## SAOUHSC_01998 Hydroxyacid dehydrogenase, Staphylococcus aureus [Q2G281]

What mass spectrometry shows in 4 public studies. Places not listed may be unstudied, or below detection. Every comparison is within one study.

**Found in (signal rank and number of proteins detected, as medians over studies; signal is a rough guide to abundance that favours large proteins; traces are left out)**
cultured cells [#840 of 1600 (4 studies, 740 to 950)]

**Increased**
A549 cell infection environment vs TSB medium, in ciprofloxacin-resistant Staphylococcus aureus (strain NCTC 8325 background): 2.4x (n=3)
A549 cell infection environment vs TSB medium, in ciprofloxacin-sensitive Staphylococcus aureus (strain NCTC 8325 background): 1.7x (n=3)
3.13 µM I16 vs DMSO, exponential phase, in Staphylococcus aureus NCTC 8325 cultures in exponential growth phase: 1.6x (n=3)
3.13 µM I16 vs DMSO, stationary phase, in Staphylococcus aureus NCTC 8325 cultures in stationary growth phase: 1.8x (n=3)